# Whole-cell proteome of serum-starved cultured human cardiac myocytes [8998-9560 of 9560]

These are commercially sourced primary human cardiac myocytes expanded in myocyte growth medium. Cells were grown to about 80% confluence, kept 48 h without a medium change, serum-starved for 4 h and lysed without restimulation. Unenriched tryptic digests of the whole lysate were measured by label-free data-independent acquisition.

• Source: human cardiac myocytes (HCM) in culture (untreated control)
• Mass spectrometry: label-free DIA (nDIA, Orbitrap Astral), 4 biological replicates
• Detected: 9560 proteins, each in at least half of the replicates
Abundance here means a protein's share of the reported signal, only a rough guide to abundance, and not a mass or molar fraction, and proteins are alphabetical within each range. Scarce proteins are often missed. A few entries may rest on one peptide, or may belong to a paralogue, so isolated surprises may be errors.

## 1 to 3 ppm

| symbol | protein |
| --- | --- |
| A4GALT | Lactosylceramide 4-alpha-galactosyltransferase |
| ABCA5 | Cholesterol transporter ABCA5 |
| ABCB9 | ABC-type oligopeptide transporter ABCB9 |
| ACACB | Acetyl-CoA carboxylase 2 |
| ADA2 | Adenosine deaminase 2 |
| ADAT1 | tRNA-specific adenosine deaminase 1 |
| ADCY5 | Adenylate cyclase type 5 |
| ADHFE1 | Hydroxyacid-oxoacid transhydrogenase, mitochondrial |
| AEBP2 | Zinc finger protein AEBP2 |
| ALKBH1 | Nucleic acid dioxygenase ALKBH1 |
| ALPK1 | Alpha-protein kinase 1 |
| AMN1 | Protein AMN1 homolog |
| ANAPC15 | Anaphase-promoting complex subunit 15 |
| ANKRD35 | Ankyrin repeat domain-containing protein 35 |
| AOAH | Acyloxyacyl hydrolase |
| ARF1 | ADP-ribosylation factor 1 |
| ARHGAP39 | Rho GTPase-activating protein 39 |
| ASB7 | Ankyrin repeat and SOCS box protein 7 |
| ATP10D | Phospholipid-transporting ATPase VD |
| AXIN1 | Axin-1 |
| B3GALNT2 | UDP-GalNAc:beta-1,3-N-acetylgalactosaminyltransferase 2 |
| B3GNT2 | N-acetyllactosaminide beta-1,3-N-acetylglucosaminyltransferase 2 |
| BAZ2B | Bromodomain adjacent to zinc finger domain protein 2B |
| BCOR | BCL-6 corepressor |
| BFAR | Bifunctional apoptosis regulator |
| BHLHE41 | Class E basic helix-loop-helix protein 41 |
| BICRA | BRD4-interacting chromatin-remodeling complex-associated protein |
| BMAL1 | Basic helix-loop-helix ARNT-like protein 1 |
| BMI1 | Polycomb complex protein BMI-1 |
| BMPER | BMP-binding endothelial regulator protein |
| BRCA1 | Breast cancer type 1 susceptibility protein |
| BTBD8 | BTB/POZ domain-containing protein 8 |
| BTG1 | Protein BTG1 |
| C15orf39 | Uncharacterized protein C15orf39 |
| C2CD3 | C2 domain-containing protein 3 |
| C6orf136 | Uncharacterized protein C6orf136 |
| CACNB2 | Voltage-dependent L-type calcium channel subunit beta-2 |
| CAPRIN2 | Caprin-2 |
| CCDC149 | Coiled-coil domain-containing protein 149 |
| CCDC61 | Centrosomal protein CCDC61 |
| CCNQ | Cyclin-Q |
| CEP164 | Centrosomal protein of 164 kDa |
| CEP170P1 | Cep170-like protein |
| CFAP300 | Cilia- and flagella-associated protein 300 |
| CFAP418 | Cilia- and flagella-associated protein 418 |
| CLDN23 | Claudin-23 |
| CMC4 | Cx9C motif-containing protein 4 |
| COL13A1 | Collagen alpha-1(XIII) chain |
| COL21A1 | Collagen alpha-1(XXI) chain |
| COP1 | E3 ubiquitin-protein ligase COP1 |
| CPT1C | Palmitoyl thioesterase CPT1C |
| CSF1 | Macrophage colony-stimulating factor 1 |
| CTNS | Cystinosin |
| CYB561D1 | Probable transmembrane reductase CYB561D1 |
| DENND2C | DENN domain-containing protein 2C |
| DISP1 | Protein dispatched homolog 1 |
| DNAH1 | Dynein axonemal heavy chain 1 |
| DNHD1 | Dynein heavy chain domain-containing protein 1 |
| DPYS | Dihydropyrimidinase |
| DUS4L | tRNA-dihydrouridine(20a/20b) synthase [NAD(P)+]-like |
| DUSP10 | Dual specificity protein phosphatase 10 |
| DZIP1L | Cilium assembly protein DZIP1L |
| ECM2 | Extracellular matrix protein 2 |
| EEF2KMT | Protein-lysine N-methyltransferase EEF2KMT |
| EEIG2 | EEIG family member 2 |
| EFCAB2 | Dynein regulatory complex protein 8 |
| EGR1 | Early growth response protein 1 |
| ELOF1 | Transcription elongation factor 1 homolog |
| ETFBKMT | Electron transfer flavoprotein beta subunit lysine methyltransferase |
| EVC2 | Limbin |
| F2RL1 | Proteinase-activated receptor 2 |
| FAM76B | Protein FAM76B |
| FBF1 | Fas-binding factor 1 |
| FBXL17 | F-box/LRR-repeat protein 17 |
| FBXL3 | F-box/LRR-repeat protein 3 |
| FBXL7 | F-box/LRR-repeat protein 7 |
| FOXO1 | Forkhead box protein O1 |
| FOXO3B | Forkhead box protein O3B |
| FUNDC1 | FUN14 domain-containing protein 1 |
| GABPB2 | GA-binding protein subunit beta-2 |
| GALNT15 | Polypeptide N-acetylgalactosaminyltransferase 15 |
| GALNT16 | Polypeptide N-acetylgalactosaminyltransferase 16 |
| GFOD1 | Glucose-fructose oxidoreductase domain-containing protein 1 |
| GLI3 | Transcriptional activator GLI3 |
| GMFG | Glia maturation factor gamma |
| GPRASP1 | G-protein coupled receptor-associated sorting protein 1 |
| GTDC1 | tRNA-queuosine alpha-mannosyltransferase |
| GZF1 | GDNF-inducible zinc finger protein 1 |
| HACD1 | Very-long-chain (3R)-3-hydroxyacyl-CoA dehydratase 1 |
| HAO2 | 2-Hydroxyacid oxidase 2 |
| HBP1 | HMG box-containing protein 1 |
| HDAC9 | Histone deacetylase 9 |
| HECA | Headcase protein homolog |
| HERPUD2 | Homocysteine-responsive endoplasmic reticulum-resident ubiquitin-like domain member 2 protein |
| HGD | Homogentisate 1,2-dioxygenase |
| HILPDA | Hypoxia-inducible lipid droplet-associated protein |
| HLA-F | HLA class I histocompatibility antigen, alpha chain F |
| HMBOX1 | Homeobox-containing protein 1 |
| HPS1 | BLOC-3 complex member HPS1 |
| HRH1 | Histamine H1 receptor |
| HYKK | Hydroxylysine kinase |
| ICE2 | Little elongation complex subunit 2 |
| IGFBP2 | Insulin-like growth factor-binding protein 2 |
| IMMP2L | Mitochondrial inner membrane protease subunit 2 |
| ING5 | Inhibitor of growth protein 5 |
| INPP5E | Phosphatidylinositol polyphosphate 5-phosphatase type IV |
| IQCB1 | IQ calmodulin-binding motif-containing protein 1 |
| KANSL2 | KAT8 regulatory NSL complex subunit 2 |
| KAT6B | Histone acetyltransferase KAT6B |
| KCNQ5 | Potassium voltage-gated channel subfamily KQT member 5 |
| KCTD7 | BTB/POZ domain-containing protein KCTD7 |
| KIAA0232 | Uncharacterized protein KIAA0232 |
| KICS2 | KICSTOR subunit 2 |
| KIZ | Centrosomal protein kizuna |
| KLHDC8B | Kelch domain-containing protein 8B |
| KLHL18 | Kelch-like protein 18 |
| KLHL8 | Kelch-like protein 8 |
| KMT2E | Inactive histone-lysine N-methyltransferase 2E |
| L3MBTL2 | Lethal(3)malignant brain tumor-like protein 2 |
| LDB2 | LIM domain-binding protein 2 |
| LIMD2 | LIM domain-containing protein 2 |
| LIPE | Hormone-sensitive lipase |
| LIPT1 | Lipoyl amidotransferase LIPT1, mitochondrial |
| LNX2 | Ligand of Numb protein X 2 |
| LRIG3 | Leucine-rich repeats and immunoglobulin-like domains protein 3 |
| LRP12 | Low-density lipoprotein receptor-related protein 12 |
| LRP8 | Low-density lipoprotein receptor-related protein 8 |
| LRRIQ1 | Leucine-rich repeat- and IQ domain-containing protein 1 |
| LURAP1L | Leucine rich adaptor protein 1-like |
| MAB21L2 | Protein mab-21-like 2 |
| MAGI2 | Membrane-associated guanylate kinase, WW and PDZ domain-containing protein 2 |
| MANSC1 | MANSC domain-containing protein 1 |
| MAT1A | S-adenosylmethionine synthase isoform type-1 |
| MCRIP2 | MAPK regulated corepressor interacting protein 2 |
| MEGF6 | Multiple epidermal growth factor-like domains protein 6 |
| MET | Hepatocyte growth factor receptor |
| METTL25 | Probable methyltransferase-like protein 25 |
| METTL6 | tRNA N(3)-cytidine methyltransferase METTL6 |
| MFAP4 | Microfibril-associated glycoprotein 4 |
| MFSD14B | Hippocampus abundant transcript-like protein 1 |
| MINDY1 | Ubiquitin carboxyl-terminal hydrolase MINDY-1 |
| MKS1 | Tectonic-like complex member MKS1 |
| MSANTD3 | Myb/SANT-like DNA-binding domain-containing protein 3 |
| NAPB | Beta-soluble NSF attachment protein |
| NAV2 | Neuron navigator 2 |
| NEK8 | Serine/threonine-protein kinase Nek8 |
| NIPA2 | Magnesium transporter NIPA2 |
| NIPAL3 | NIPA-like protein 3 |
| NLGN2 | Neuroligin-2 |
| NOPCHAP1 | NOP protein chaperone 1 |
| NRIP3 | Nuclear receptor-interacting protein 3 |
| NRP2 | Neuropilin-2 |
| NSD1 | Histone-lysine N-methyltransferase, H3 lysine-36 specific |
| NXT2 | NTF2-related export protein 2 |
| OXLD1 | Oxidoreductase-like domain-containing protein 1 |
| PAH | Phenylalanine-4-hydroxylase |
| PCDH1 | Protocadherin-1 |
| PDCD7 | Programmed cell death protein 7 |
| PDE1B | Dual specificity calcium/calmodulin-dependent 3',5'-cyclic nucleotide phosphodiesterase 1B |
| PDE4A | 3',5'-cyclic-AMP phosphodiesterase 4A |
| PHF11 | PHD finger protein 11 |
| PHTF2 | Protein PHTF2 |
| PIGM | GPI alpha-1,4-mannosyltransferase I, catalytic subunit |
| PLEK | Pleckstrin |
| POC1A | POC1 centriolar protein homolog A |
| PODN | Podocan |
| PPFIA2 | Liprin-alpha-2 |
| PPM1M | Protein phosphatase 1M |
| PRELP | Prolargin |
| PRKX | cAMP-dependent protein kinase catalytic subunit PRKX |
| PRR11 | Proline-rich protein 11 |
| PTOV1 | Prostate tumor-overexpressed gene 1 protein |
| PTPN18 | Tyrosine-protein phosphatase non-receptor type 18 |
| PWWP3A | PWWP domain-containing DNA repair factor 3A |
| RAB40C | Ras-related protein Rab-40C |
| RAD52 | DNA repair protein RAD52 homolog |
| RAD54L2 | Helicase ARIP4 |
| RASGRF2 | Ras-specific guanine nucleotide-releasing factor 2 |
| RC3H2 | Roquin-2 |
| REEP2 | Receptor expression-enhancing protein 2 |
| RFFL | E3 ubiquitin-protein ligase rififylin |
| RFX2 | DNA-binding protein RFX2 |
| RGPD5 | RANBP2-like and GRIP domain-containing protein 5/6 |
| RIMKLB | Beta-citrylglutamate synthase B |
| RNF115 | E3 ubiquitin-protein ligase RNF115 |
| RNF26 | E3 ubiquitin-protein ligase RNF26 |
| RNF34 | E3 ubiquitin-protein ligase RNF34 |
| RP9 | Retinitis pigmentosa 9 protein |
| RUBCNL | Protein associated with UVRAG as autophagy enhancer |
| RUSC2 | AP-4 complex accessory subunit RUSC2 |
| RYBP | RING1 and YY1-binding protein |
| RYK | Tyrosine-protein kinase RYK |
| SALL1 | Sal-like protein 1 |
| SENP2 | Sentrin-specific protease 2 |
| SERGEF | Secretion-regulating guanine nucleotide exchange factor |
| SETD1B | Histone-lysine N-methyltransferase SETD1B |
| SGIP1 | SH3-containing GRB2-like protein 3-interacting protein 1 |
| SH2B3 | SH2B adapter protein 3 |
| SHROOM1 | Protein Shroom1 |
| SKA2 | Spindle and kinetochore-associated protein 2 |
| SKIL | Ski-like protein |
| SLC16A4 | Monocarboxylate transporter 5 |
| SLC22A23 | Solute carrier family 22 member 23 |
| SLC22A4 | Solute carrier family 22 member 4 |
| SLC25A21 | Mitochondrial 2-oxodicarboxylate carrier |
| SLC25A30 | Kidney mitochondrial carrier protein 1 |
| SLC25A38 | Mitochondrial glycine transporter |
| SLCO3A1 | Solute carrier organic anion transporter family member 3A1 |
| SMAD6 | Mothers against decapentaplegic homolog 6 |
| SMIM7 | Small integral membrane protein 7 |
| SNAI2 | Zinc finger protein SNAI2 |
| SOCS2 | Suppressor of cytokine signaling 2 |
| SOX17 | Transcription factor SOX-17 |
| SOX8 | Transcription factor SOX-8 |
| SP2 | Transcription factor Sp2 |
| SPPL3 | Signal peptide peptidase-like 3 |
| SRSF8 | Serine/arginine-rich splicing factor 8 |
| SULT1E1 | Sulfotransferase 1E1 |
| TADA2A | Transcriptional adapter 2-alpha |
| TBC1D32 | Protein broad-minded |
| TBX18 | T-box transcription factor TBX18 |
| TCF4 | Transcription factor 4 |
| TCF7L1 | Transcription factor 7-like 1 |
| TGFB3 | Transforming growth factor beta-3 proprotein |
| THBS4 | Thrombospondin-4 |
| TICAM1 | TIR domain-containing adapter molecule 1 |
| TINF2 | TERF1-interacting nuclear factor 2 |
| TMEM129 | E3 ubiquitin-protein ligase TM129 |
| TMEM141 | Transmembrane protein 141 |
| TMEM143 | Transmembrane protein 143 |
| TMEM35B | Transmembrane protein 35B |
| TMEM39B | Transmembrane protein 39B |
| TMEM51 | Transmembrane protein 51 |
| TNIP2 | TNFAIP3-interacting protein 2 |
| TPGS2 | Tubulin polyglutamylase complex subunit 2 |
| TRAPPC14 | Trafficking protein particle complex subunit 14 |
| TRAV23DV6 | T cell receptor alpha variable 23/delta variable 6 |
| TRMT2B | tRNA (uracil-5-)-methyltransferase homolog B |
| TSPAN5 | Tetraspanin-5 |
| UBN2 | Ubinuclein-2 |
| UBOX5 | RING finger protein 37 |
| UROC1 | Urocanate hydratase |
| VCPKMT | Protein N-lysine methyltransferase METTL21D |
| VEGFC | Vascular endothelial growth factor C |
| VSIG10 | V-set and immunoglobulin domain-containing protein 10 |
| ZBED6 | Zinc finger BED domain-containing protein 6 |
| ZC3H3 | Zinc finger CCCH domain-containing protein 3 |
| ZCCHC10 | Zinc finger CCHC domain-containing protein 10 |
| ZCCHC2 | Zinc finger CCHC domain-containing protein 2 |
| ZDHHC12 | Palmitoyltransferase ZDHHC12 |
| ZKSCAN4 | Zinc finger protein with KRAB and SCAN domains 4 |
| ZNF121 | Zinc finger protein 121 |
| ZNF526 | Zinc finger protein 526 |
| ZNF654 | Zinc finger protein 654 |
| ZNF845 | Zinc finger protein 845 |

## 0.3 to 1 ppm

| gene | protein name |
| --- | --- |
| ABHD14A | Protein ABHD14A |
| ABTB1 | Ankyrin repeat and BTB/POZ domain-containing protein 1 |
| ACTN3 | Alpha-actinin-3 |
| AFAP1L1 | Actin filament-associated protein 1-like 1 |
| AKIP1 | A-kinase-interacting protein 1 |
| AKR7A3 | Aldo-keto reductase family 7 member A3 |
| ALDOB | Fructose-bisphosphate aldolase B |
| ANGPTL1 | Angiopoietin-related protein 1 |
| ANKRD13B | Ankyrin repeat domain-containing protein 13B |
| ANKRD13C | Ankyrin repeat domain-containing protein 13C |
| ANKS6 | Ankyrin repeat and SAM domain-containing protein 6 |
| ANTKMT | Adenine nucleotide translocase lysine N-methyltransferase |
| ANXA2R | Annexin-2 receptor |
| ARL4D | ADP-ribosylation factor-like protein 4D |
| ARSG | Arylsulfatase G |
| ASPA | Aspartoacylase |
| ASPN | Asporin |
| ATXN7L3 | Ataxin-7-like protein 3 |
| B3GNTL1 | Queuosine-tRNA galactosyltransferase |
| BATF3 | Basic leucine zipper transcriptional factor ATF-like 3 |
| BCHE | Cholinesterase |
| BCL2 | Apoptosis regulator Bcl-2 |
| BRMS1 | Breast cancer metastasis-suppressor 1 |
| BSN | Protein bassoon |
| BTN3A1 | Butyrophilin subfamily 3 member A1 |
| BTN3A2 | Butyrophilin subfamily 3 member A2 |
| CADM4 | Cell adhesion molecule 4 |
| CAMK2A | Calcium/calmodulin-dependent protein kinase type II subunit alpha |
| CAMK2N1 | Calcium/calmodulin-dependent protein kinase II inhibitor 1 |
| CAPN10 | Calpain-10 |
| CBARP | Voltage-dependent calcium channel beta subunit-associated regulatory protein |
| CBY1 | Protein chibby homolog 1 |
| CCDC141 | Coiled-coil domain-containing protein 141 |
| CCDC28B | Coiled-coil domain-containing protein 28B |
| CCR9 | C-C chemokine receptor type 9 |
| CCSER2 | Serine-rich coiled-coil domain-containing protein 2 |
| CDKL5 | Cyclin-dependent kinase-like 5 |
| CEP68 | Centrosomal protein of 68 kDa |
| CHCHD10 | Coiled-coil-helix-coiled-coil-helix domain-containing protein 10, mitochondrial |
| CILP | Cartilage intermediate layer protein 1 |
| CISD3 | CDGSH iron-sulfur domain-containing protein 3, mitochondrial |
| CNTN1 | Contactin-1 |
| COA5 | Cytochrome c oxidase assembly factor 5 |
| COL4A3 | Collagen alpha-3(IV) chain |
| COLEC10 | Collectin-10 |
| CPVL | Probable serine carboxypeptidase CPVL |
| DET1 | DET1 homolog |
| DGCR2 | Integral membrane protein DGCR2/IDD |
| DMTF1 | Cyclin-D-binding Myb-like transcription factor 1 |
| DYRK2 | Dual specificity tyrosine-phosphorylation-regulated kinase 2 |
| E2F3 | Transcription factor E2F3 |
| ELN | Elastin |
| ELOVL4 | Very long chain fatty acid elongase 4 |
| ELOVL6 | Very long chain fatty acid elongase 6 |
| ENDOV | Endonuclease V |
| ENTREP3 | Protein ENTREP3 |
| FAHD2B | Oxaloacetate tautomerase FAHD2B, mitochondrial |
| FAIM2 | Protein lifeguard 2 |
| FAM161A | Protein FAM161A |
| FAM161B | Protein FAM161B |
| FAM193B | Protein FAM193B |
| FAM43A | Protein FAM43A |
| FAM50B | Protein FAM50B |
| FAT4 | Protocadherin Fat 4 |
| FBXO44 | F-box only protein 44 |
| FGF1 | Fibroblast growth factor 1 |
| FOXL2 | Forkhead box protein L2 |
| FRS3 | Fibroblast growth factor receptor substrate 3 |
| FZD7 | Frizzled-7 |
| GAS8 | Dynein regulatory complex subunit 4 |
| GDPD3 | Lysophospholipase D GDPD3 |
| GOLGA7B | Golgin subfamily A member 7B |
| GPBP1 | Vasculin |
| GREM1 | Gremlin-1 |
| GSDMB | Gasdermin-B |
| GSTT2B | Glutathione S-transferase theta-2B |
| GUCY1B1 | Guanylate cyclase soluble subunit beta-1 |
| HAGHL | Hydroxyacylglutathione hydrolase-like protein |
| HERC3 | Probable E3 ubiquitin-protein ligase HERC3 |
| HEXIM2 | Protein HEXIM2 |
| HHAT | Protein-cysteine N-palmitoyltransferase HHAT |
| HIPK2 | Homeodomain-interacting protein kinase 2 |
| HIPK4 | Homeodomain-interacting protein kinase 4 |
| HMGN3 | High mobility group nucleosome-binding domain-containing protein 3 |
| HRNR | Hornerin |
| HSD11B1L | Hydroxysteroid 11-beta-dehydrogenase 1-like protein |
| HSD3B7 | 3 beta-hydroxysteroid dehydrogenase type 7 |
| ICAM5 | Intercellular adhesion molecule 5 |
| IL17D | Interleukin-17D |
| ING1 | Inhibitor of growth protein 1 |
| INO80D | INO80 complex subunit D |
| INSYN2B | Protein INSYN2B |
| INVS | Inversin |
| IQCE | IQ domain-containing protein E |
| IRAK2 | Interleukin-1 receptor-associated kinase-like 2 |
| JDP2 | Jun dimerization protein 2 |
| JRKL | Jerky protein homolog-like |
| KIAA0753 | Protein moonraker |
| KLF16 | Krueppel-like factor 16 |
| KLHL2 | Kelch-like protein 2 |
| KLHL29 | Kelch-like protein 29 |
| KRT16 | Keratin, type I cytoskeletal 16 |
| KRT84 | Keratin, type II cuticular Hb4 |
| KRTDAP | Keratinocyte differentiation-associated protein |
| LCAT | Phosphatidylcholine-sterol acyltransferase |
| LETM2 | LETM1 domain-containing protein LETM2, mitochondrial |
| LIN52 | Protein lin-52 homolog |
| LMO4 | LIM domain transcription factor LMO4 |
| LMOD3 | Leiomodin-3 |
| LRP11 | Low-density lipoprotein receptor-related protein 11 |
| LRRC45 | Leucine-rich repeat-containing protein 45 |
| LZTS3 | Leucine zipper putative tumor suppressor 3 |
| MAB21L1 | Putative nucleotidyltransferase MAB21L1 |
| MDGA1 | MAM domain-containing glycosylphosphatidylinositol anchor protein 1 |
| MECOM | Histone-lysine N-methyltransferase MECOM |
| MMP19 | Matrix metalloproteinase-19 |
| MND1 | Meiotic nuclear division protein 1 homolog |
| MPND | MPN domain-containing protein |
| MTF1 | Metal regulatory transcription factor 1 |
| MTMR11 | Myotubularin-related protein 11 |
| MYO18B | Unconventional myosin-XVIIIb |
| NDFIP2 | NEDD4 family-interacting protein 2 |
| NINJ1 | Ninjurin-1 |
| NKAPD1 | Uncharacterized protein NKAPD1 |
| NLK | Serine/threonine-protein kinase NLK |
| NOVA2 | RNA-binding protein Nova-2 |
| NPDC1 | Neural proliferation differentiation and control protein 1 |
| NPHP1 | Nephrocystin-1 |
| NPHP4 | Nephrocystin-4 |
| NPTXR | Neuronal pentraxin receptor |
| NR1D1 | Nuclear receptor subfamily 1 group D member 1 |
| NR1D2 | Nuclear receptor subfamily 1 group D member 2 |
| NRIP1 | Nuclear receptor-interacting protein 1 |
| NUDT7 | Peroxisomal coenzyme A diphosphatase NUDT7 |
| NUFIP1 | FMR1-interacting protein NUFIP1 |
| OTUB2 | Ubiquitin thioesterase OTUB2 |
| OTUD3 | OTU domain-containing protein 3 |
| PAOX | Peroxisomal N(1)-acetyl-spermine/spermidine oxidase |
| PARP3 | Protein mono-ADP-ribosyltransferase PARP3 |
| PHC1 | Polyhomeotic-like protein 1 |
| PIGA | Phosphatidylinositol N-acetylglucosaminyltransferase subunit A |
| PIP5KL1 | Phosphatidylinositol 4-phosphate 5-kinase-like protein 1 |
| PLA2G4C | Cytosolic phospholipase A2 gamma |
| PLEKHM3 | Pleckstrin homology domain-containing family M member 3 |
| PLPPR4 | Phospholipid phosphatase-related protein type 4 |
| PPARG | Peroxisome proliferator-activated receptor gamma |
| PPFIA4 | Liprin-alpha-4 |
| PRDM16 | Histone-lysine N-methyltransferase PRDM16 |
| PTPDC1 | Protein tyrosine phosphatase domain-containing protein 1 |
| QPCT | Glutaminyl-peptide cyclotransferase |
| RAB36 | Ras-related protein Rab-36 |
| RAB9B | Ras-related protein Rab-9B |
| RAPGEF5 | Rap guanine nucleotide exchange factor 5 |
| RARRES1 | Retinoic acid receptor responder protein 1 |
| RASL11A | Ras-like protein family member 11A |
| RECQL4 | ATP-dependent DNA helicase Q4 |
| RFX7 | DNA-binding protein RFX7 |
| RFXANK | DNA-binding protein RFXANK |
| RNASE4 | Ribonuclease 4 |
| RNF145 | RING finger protein 145 |
| S100A1 | Protein S100-A1 |
| S100PBP | S100P-binding protein |
| SALL3 | Sal-like protein 3 |
| SATB2 | DNA-binding protein SATB2 |
| SBSN | Suprabasin |
| SCAND1 | SCAN domain-containing protein 1 |
| SDHAF1 | Succinate dehydrogenase assembly factor 1, mitochondrial |
| SERPINA3 | Alpha-1-antichymotrypsin |
| SIVA1 | Apoptosis regulatory protein Siva |
| SLC25A26 | Mitochondrial S-adenosylmethionine carrier protein |
| SLC25A28 | Mitoferrin-2 |
| SLC25A42 | Mitochondrial coenzyme A transporter SLC25A42 |
| SLC2A5 | Solute carrier family 2, facilitated glucose transporter member 5 |
| SLC36A4 | Neutral amino acid uniporter 4 |
| SLC39A9 | Zinc transporter ZIP9 |
| SLC40A1 | Ferroportin |
| SMIM15 | Small integral membrane protein 15 |
| SNRNP35 | U11/U12 small nuclear ribonucleoprotein 35 kDa protein |
| SOBP | Sine oculis-binding protein homolog |
| SPATA2 | Spermatogenesis-associated protein 2 |
| SPP2 | Secreted phosphoprotein 24 |
| STC1 | Stanniocalcin-1 |
| STK33 | Serine/threonine-protein kinase 33 |
| STX1A | Syntaxin-1A |
| TAF1B | TATA box-binding protein-associated factor RNA polymerase I subunit B |
| TBL1Y | F-box-like/WD repeat-containing protein TBL1Y |
| TCEAL8 | Transcription elongation factor A protein-like 8 |
| TCEANC2 | Transcription elongation factor A N-terminal and central domain-containing protein 2 |
| TCF3 | Transcription factor E2-alpha |
| TEAD4 | Transcriptional enhancer factor TEF-3 |
| TEPSIN | AP-4 complex accessory subunit Tepsin |
| TESK1 | Dual specificity testis-specific protein kinase 1 |
| TFEB | Transcription factor EB |
| TMCO6 | Transmembrane and coiled-coil domain-containing protein 6 |
| TMEM100 | Transmembrane protein 100 |
| TMEM134 | Transmembrane protein 134 |
| TMEM9B | Transmembrane protein 9B |
| TNFRSF10C | Tumor necrosis factor receptor superfamily member 10C |
| TOX2 | TOX high mobility group box family member 2 |
| TPCN2 | Two pore channel protein 2 |
| TRIM23 | E3 ubiquitin-protein ligase TRIM23 |
| TRIM35 | E3 ubiquitin-protein ligase TRIM35 |
| TRIM62 | E3 ubiquitin-protein ligase TRIM62 |
| TRIM68 | E3 ubiquitin-protein ligase TRIM68 |
| TRIM8 | E3 ubiquitin-protein ligase TRIM8 |
| TRPM3 | Transient receptor potential cation channel subfamily M member 3 |
| TSPYL4 | Testis-specific Y-encoded-like protein 4 |
| TULP4 | Tubby-related protein 4 |
| TYRO3 | Tyrosine-protein kinase receptor TYRO3 |
| USP53 | Ubiquitin carboxyl-terminal hydrolase 53 |
| USP9Y | Ubiquitin carboxyl-terminal hydrolase 9Y |
| VNN1 | Pantetheinase |
| VNN2 | Pantetheine hydrolase VNN2 |
| WTIP | Wilms tumor protein 1-interacting protein |
| XYLT1 | Xylosyltransferase 1 |
| ZBED5 | Zinc finger BED domain-containing protein 5 |
| ZBTB24 | Zinc finger and BTB domain-containing protein 24 |
| ZBTB45 | Zinc finger and BTB domain-containing protein 45 |
| ZBTB9 | Zinc finger and BTB domain-containing protein 9 |
| ZC3H6 | Zinc finger CCCH domain-containing protein 6 |
| ZCCHC7 | Zinc finger CCHC domain-containing protein 7 |
| ZDHHC1 | Palmitoyltransferase ZDHHC1 |
| ZDHHC21 | Palmitoyltransferase ZDHHC21 |
| ZFAND3 | AN1-type zinc finger protein 3 |
| ZFP64 | Zinc finger protein 64 |
| ZFP90 | Zinc finger protein 90 homolog |
| ZFPM1 | Zinc finger protein ZFPM1 |
| ZFX | Zinc finger X-chromosomal protein |
| ZMYM5 | Zinc finger MYM-type protein 5 |
| ZNF12 | Zinc finger protein 12 |
| ZNF250 | Zinc finger protein 250 |
| ZNF280D | Zinc finger protein 280D |
| ZNF358 | Zinc finger protein 358 |
| ZNF395 | Zinc finger protein 395 |
| ZNF445 | Zinc finger protein 445 |
| ZNF446 | Zinc finger protein 446 |
| ZNF462 | Zinc finger protein 462 |
| ZNF623 | Zinc finger protein 623 |
| ZNF667 | Zinc finger protein 667 |
| ZNG1B | Zinc-regulated GTPase metalloprotein activator 1B |

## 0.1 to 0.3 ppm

| symbol | protein |
| --- | --- |
| APLP1 | Amyloid beta precursor like protein 1 |
| ARHGEF9 | Rho guanine nucleotide exchange factor 9 |
| B3GALNT1 | UDP-GalNAc:beta-1,3-N-acetylgalactosaminyltransferase 1 |
| BAHCC1 | BAH and coiled-coil domain-containing protein 1 |
| BCL6 | B-cell lymphoma 6 protein |
| CACNG8 | Voltage-dependent calcium channel gamma-8 subunit |
| CIB1 | Calcium and integrin-binding protein 1 |
| DGKI | Diacylglycerol kinase iota |
| DIPK1B | Divergent protein kinase domain 1B |
| EPSTI1 | Epithelial-stromal interaction protein 1 |
| ERG | Transcriptional regulator ERG |
| F11 | Coagulation factor XI |
| F2RL2 | Proteinase-activated receptor 3 |
| FRMD3 | FERM domain-containing protein 3 |
| GAS2L3 | GAS2-like protein 3 |
| GDF5 | Growth/differentiation factor 5 |
| GPANK1 | G patch domain and ankyrin repeat-containing protein 1 |
| GPRC5B | G-protein coupled receptor family C group 5 member B |
| ICA1L | Islet cell autoantigen 1-like protein |
| IGF1 | Insulin-like growth factor 1 |
| INSIG2 | Insulin-induced gene 2 protein |
| LMLN | Leishmanolysin-like peptidase |
| MAF | Transcription factor Maf |
| MAP3K8 | Mitogen-activated protein kinase kinase kinase 8 |
| PABPC1L | Polyadenylate-binding protein 1-like |
| PHTF1 | Protein PHTF1 |
| PPP1R3B | Protein phosphatase 1 regulatory subunit 3B |
| PRR16 | Protein Largen |
| PSEN2 | Presenilin-2 |
| SEMA5B | Semaphorin-5B |
| SLC45A1 | Proton-associated sugar transporter A |
| SNAPC3 | snRNA-activating protein complex subunit 3 |
| SOX4 | Transcription factor SOX-4 |
| SS18L1 | Calcium-responsive transactivator |
| SSPN | Sarcospan |
| STRCP1 | Putative stereocilin-like protein |
| STX1B | Syntaxin-1B |
| TBC1D31 | TBC1 domain family member 31 |
| TCHP | Trichoplein keratin filament-binding protein |
| TFAP4 | Transcription factor AP-4 |
| TFDP2 | Transcription factor Dp-2 |
| TRIM39 | E3 ubiquitin-protein ligase TRIM39 |
| TRMT44 | Probable tRNA (uracil-O(2)-)-methyltransferase |
| XDH | Xanthine dehydrogenase/oxidase |
| YY1AP1 | YY1-associated protein 1 |
| ZBTB17 | Zinc finger and BTB domain-containing protein 17 |
| ZNF146 | Zinc finger protein OZF |
| ZNF174 | Zinc finger protein 174 |
| ZNF436 | Zinc finger protein 436 |
| ZNF503 | Zinc finger protein 503 |
| ZNF691 | Zinc finger protein 691 |

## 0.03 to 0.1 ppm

| gene name | protein name |
| --- | --- |
| ATXN7 | Ataxin-7 |
| FOXM1 | Forkhead box protein M1 |
| G0S2 | G0/G1 switch protein 2 |
| HDAC11 | Histone deacetylase 11 |
| HYCC2 | Hyccin 2 |
| JADE3 | Protein Jade-3 |
| SLC25A51 | Mitochondrial nicotinamide adenine dinucleotide transporter SLC25A51 |
| TENT5C | Terminal nucleotidyltransferase 5C |
| TTC14 | Tetratricopeptide repeat protein 14 |
| TTLL5 | Tubulin polyglutamylase TTLL5 |
| ZNF268 | Zinc finger protein 268 |
| ZNF273 | Zinc finger protein 273 |
| ZNF410 | Zinc finger protein 410 |
| ZNF484 | Zinc finger protein 484 |
| ZNF770 | Zinc finger protein 770 |

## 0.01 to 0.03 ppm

| gene name | protein |
| --- | --- |
| CDH9 | Cadherin-9 |
| FEM1A | Protein fem-1 homolog A |